# Polar metabolites in blood plasma of lean db/m control mice during the light phase (reversed-phase, positive ion mode)

EDTA plasma was taken by cardiac puncture from 10-month-old male db/m mice, the lean heterozygous controls for the leptin-receptor-deficient db/db diabetes model, fed standard chow. Sampling was at ZT5, five hours after lights on, which is the rest phase for nocturnal mice. Metabolites were profiled by untargeted UPLC-MS/MS.

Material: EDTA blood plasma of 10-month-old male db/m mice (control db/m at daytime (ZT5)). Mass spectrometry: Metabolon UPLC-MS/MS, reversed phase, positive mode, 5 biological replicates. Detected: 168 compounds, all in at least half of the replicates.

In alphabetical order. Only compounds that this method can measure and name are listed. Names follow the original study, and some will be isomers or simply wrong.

1-Methyl-4-imidazoleacetic acid; 1-Methyladenosine; 1-Methylhistamine; 1-Methylinosine; 1-Methylnicotinamide; 1-Pyrroline-5-carboxylic acid; 1-Ribosylimidazoleacetic acid; 2'-O-Methylcytidine; 2-Aminobutyric acid; 2-Aminoheptanoic acid; 2-Butenoylglycine; 2-Hydroxyglutaric acid.
2-Oxoarginine; 3-Hydroxybutyrylcarnitine; 3-Methoxytyrosine; 3-Methylcrotonylglycine; 3-Methylcytidine: found in 3 of 5; 3-Ureidopropionic acid; 4-Acetamidobutanoic acid; 4-Guanidinobutanoic acid; 4-Hydroxybutyric acid; 5'-Methylthioadenosine; 5-(Trimethylammonio)pentanoic acid; 5-Aminovaleric acid: found in 4 of 5.
5-Hydroxylysine; 5-Methyl-2'-deoxycytidine; 5-Methylcytidine; 5-Methylthioribose; 7-Methylguanine; Adenine; ADMA or SDMA; AMP; Anserine; Anthranilic acid; Arginine; Argininic acid.
Argininosuccinic acid; Asparagine; Aspartic acid; beta-Alanine; Betaine; CAR 2:0; CAR 3:0; CAR 3:0;DC; CAR 4:0; CAR 5:0; CAR 5:0;DC: found in 3 of 5; CAR 6:0.
CAR 6:0;DC; CAR 8:0;DC: found in 3 of 5; Carboxyethyl-GABA; Carnitine; Carnosine; Choline; Citrulline; CMP; Creatine; Creatinine; Cystathionine; Cysteine.
Cysteine-glutathione disulfide; Cysteinesulfinic acid: found in 4 of 5; Cysteinylglycine disulfide; Cytidine; Cytosine; Deoxycarnitine; Deoxycytidine; Dimethyl sulfone; Dimethylglycine; Ergothioneine; Formiminoglutamic acid; gamma-Glutamyl-epsilon-lysine.
gamma-Glutamylcitrulline; gamma-Glutamylglutamic acid; gamma-Glutamylglutamine; gamma-Glutamylglycine; gamma-Glutamylhistidine; gamma-Glutamylisoleucine; gamma-Glutamylleucine; gamma-Glutamyllysine; gamma-Glutamylmethionine; gamma-Glutamylphenylalanine; gamma-Glutamyltryptophan; gamma-Glutamyltyrosine.
gamma-Glutamylvaline; Glutamic acid; Glutamine; Glutathione disulfide; Glycerol 3-phosphate; Glycerophosphocholine; Glycerophosphoethanolamine; Glycerophosphoserine; Glycine; Hercynine; Histamine; Homoarginine.
Homocitrulline; Homostachydrine; Hydroxyasparagine; Hydroxymethylpyrimidine; Imidazoleacetic acid; Imidazolepropionic acid; Indolelactic acid; Indolepropionic acid; Isoleucine; Kynurenine; Leucine; Lysine.
Methionine; Methionine sulfone; Methionine sulfoxide; Methylphosphate; N-Acetyl-1-methylhistidine; N-Acetyl-3-methylhistidine: found in 3 of 5; N-Acetylarginine; N-Acetylasparagine; N-Acetylaspartylglutamic acid; N-Acetylglucosamine or N-Acetylgalactosamine; N-Acetylglucosaminylasparagine; N-Acetylputrescine.
N-alpha-Acetylornithine; N-Methyl-GABA; N-Methylproline; N-Monomethylarginine; N1-Acetylspermidine or N8-Acetylspermidine; N1-Methyl-4-pyridone-3-carboxamide; N2,N2-Dimethylguanosine; N4-Acetylcytidine; N6,N6,N6-Trimethyllysine; Nicotinamide; Nicotinamide N-oxide; Nicotinic acid riboside.
Ornithine; Oxindole; Phenylacetylglycine; Phenylalanine; Phosphate; Phosphocholine; Phosphoethanolamine; Picolinic acid; Pimeloylcarnitine or 3-Methyladipoylcarnitine; Pipecolic acid; Pro-Hyp-Pro; Proline.
Putrescine; Pyridoxal; Pyroglutamine; S-Methylcysteine sulfoxide: found in 4 of 5; S-Methylmethionine; Sarcosine; Serine; Serotonin; Spermidine; Stachydrine; Succinylcarnitine; Taurine.
Thioproline; Threonine; Tiglylcarnitine; trans-4-Hydroxyproline; Trigonelline; Trimethylamine N-oxide; Tryptophan; Tyrosine; Uracil; Urea; Urocanic acid; Valine.

The list covers amino acids, short-chain acylcarnitines, gamma-glutamyl dipeptides, methylated nucleosides and polyamines, as expected for circulating polar metabolites. Diet- and microbe-derived compounds such as stachydrine, homostachydrine, trigonelline and imidazolepropionic acid also appear.